== Proteins co-immunoprecipitated with telomerase reverse transcriptase from bloodstream-form Trypanosoma brucei ==

Telomerase extends chromosome ends using its catalytic protein, telomerase reverse transcriptase (TERT), and an RNA that supplies the template. In T. brucei, the part of the telomerase RNA that binds H/ACA snoRNP proteins in humans is replaced by a C/D box snoRNA domain, so its accessory proteins may differ from those of other eukaryotes. Native telomerase complexes were pulled down from bloodstream-form Lister 427 parasites carrying FLAG-HA-HA-tagged TERT, using a custom polyclonal antibody against the TERT C-terminus, and compared with pull-downs using an isotype-matched IgG.

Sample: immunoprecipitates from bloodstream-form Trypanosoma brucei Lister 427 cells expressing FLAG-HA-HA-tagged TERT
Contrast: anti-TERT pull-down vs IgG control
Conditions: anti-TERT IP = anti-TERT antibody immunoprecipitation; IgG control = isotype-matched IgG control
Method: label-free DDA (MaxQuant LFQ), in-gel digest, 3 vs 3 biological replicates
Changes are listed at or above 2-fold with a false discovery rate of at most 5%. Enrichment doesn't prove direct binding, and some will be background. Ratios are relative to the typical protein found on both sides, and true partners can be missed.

Of 812 proteins tested, 46 were enriched.

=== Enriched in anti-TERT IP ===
cell division cycle protein 16 homolog, putative (Tb927.6.2150:mRNA-p1): 6.8×, 3/3 agree; paraflagellar rod component, putative (Tb927.10.8930:mRNA-p1): 5.7×, 3/3 agree; stomatin-like protein, putative (Tb927.5.520:mRNA-p1): 5.6×, 3/3 agree; adenylosuccinate lyase, putative (Tb927.9.7550:mRNA-p1): 5.5×, 3/3 agree; Nucleoporin NUP82 (Tb927.9.14240:mRNA-p1): 5.3×, 3/3 agree; Anaphase-promoting complex, cyclosome, subunit 3/TPR repeat, putative (Tb927.10.10330:mRNA-p1): 4.9×, 3/3 agree; Fibronectin type III domain containing protein, putative (Tb927.9.1750:mRNA-p1): 4.6×, 3/3 agree; splicing factor 3B subunit 1, putative (Tb927.11.11850:mRNA-p1): 4.6×, 3/3 agree; pantothenate kinase subunit, putative (Tb927.11.7290:mRNA-p1): 4.5×, 3/3 agree; cytoskeleton-associated protein 15 (Tb927.11.11980:mRNA-p1): 4.5×, 3/3 agree; hypothetical protein, conserved (Tb927.10.3920:mRNA-p1): 4.3×, 3/3 agree; hypothetical protein, conserved (Tb927.7.6670:mRNA-p1): 4.3×, 3/3 agree; dynein heavy chain, putative (Tb927.10.5350:mRNA-p1): 4.3×, 3/3 agree; adenylate kinase, putative (Tb927.10.830:mRNA-p1): 4.3×, 3/3 agree; paraflagellar rod component, putative (Tb927.11.11210:mRNA-p1): 3.9×, 3/3 agree; 1,2-Dihydroxy-3-keto-5-methylthiopentene dioxygenase, putative (Tb927.4.360:mRNA-p1): 3.8×, 2/2 agree; mitogen-activated protein kinase kinase kinase, putative (Tb927.10.14780:mRNA-p1): 3.8×, 3/3 agree; protein transport protein SEC31, putative (Tb927.11.6170:mRNA-p1): 3.7×, 3/3 agree.
TPR repeat, putative (Tb927.7.6260:mRNA-p1): 3.7×, 3/3 agree; AMP deaminase, putative (Tb927.9.9740:mRNA-p1): 3.6×, 3/3 agree; Protein of unknown function (DUF667), putative (Tb927.10.2190:mRNA-p1): 3.4×, 3/3 agree; Mono-functional DNA-alkylating methyl methanesulfonate N-term/CPSF A subunit region, putative (Tb927.7.6980:mRNA-p1): 3.3×, 3/3 agree; DnaJ homolog, putative (Tb927.11.15130:mRNA-p1): 3.3×, 3/3 agree; paraflagellar rod component, putative (Tb927.8.1550:mRNA-p1): 3.2×, 3/3 agree; histone H2A, putative (Tb927.7.2940:mRNA-p1): 3×, 2/2 agree; Nucleoporin NUP96 (Tb927.10.7060:mRNA-p1): 3×, 3/3 agree; Nucleoporin NUP89 (Tb927.11.2950:mRNA-p1): 3×, 3/3 agree; AAA domain (dynein-related subfamily)/von Willebrand factor type A domain containing protein, putative (Tb927.5.2890.2:mRNA-p1): 2.9×, 3/3 agree; Nucleoporin NUP158 (Tb927.11.980:mRNA-p1): 2.9×, 3/3 agree; protein transport protein SEC13 (Tb927.10.14180:mRNA-p1): 2.7×, 3/3 agree; guide RNA associated protein 1 (Tb927.2.3800:mRNA-p1): 2.7×, 3/3 agree; ATP-binding cassette protein subfamily G (Tb927.10.7700:mRNA-p1): 2.4×, 2/2 agree; adenosine monophosphate deaminase, putative (Tb927.9.7180:mRNA-p1): 2.4×, 3/3 agree; multidrug resistance protein E (Tb927.4.4490:mRNA-p1): 2.4×, 3/3 agree; paraflagellar rod component, putative (Tb927.7.1920:mRNA-p1): 2.4×, 3/3 agree; paraflagellar rod component par4, putative (Tb05.5K5.130): 2.2×, 3/3 agree.

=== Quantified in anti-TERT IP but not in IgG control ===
expression site-associated gene 3 (ESAG3), pseudogene (Tb09.v4.0172:pseudogenic_transcript-p1): 3/3 replicates; hypothetical protein, conserved (Tb927.11.12290:mRNA-p1): 3/3 replicates; hypothetical protein, conserved (Tb927.11.13080:mRNA-p1): 3/3 replicates; hypothetical protein, conserved (Tb927.11.9230:mRNA-p1): 3/3 replicates; small myristoylated protein 1-2 (TB927.1.2260): 3/3 replicates; expression site-associated gene (ESAG) protein, putative (Tb11.v5.0826.1-p1): 3/3 replicates; Microsomal signal peptidase 12 kDa subunit (SPC12), putative (Tb927.3.2420:mRNA-p1): 3/3 replicates; Metal-binding domain-containing protein (TB927.1.750): 3/3 replicates; hypothetical protein, conserved (Tb927.11.9440:mRNA-p1): 3/3 replicates; hypothetical protein, conserved (Tb927.6.2520:mRNA-p1): 3/3 replicates.

Two recurring groups stand out: anaphase-promoting complex subunits, with the CDC16 homolog showing the largest measured fold change and an APC3/TPR subunit also enriched, and several nuclear pore proteins (NUP82, NUP96, NUP89, NUP158). Three paraflagellar rod components and a dynein heavy chain are also enriched. The antibody is known to cross-react with other proteins, and cytoskeletal and flagellar proteins often stick to beads, so enrichment here does not on its own show binding to telomerase.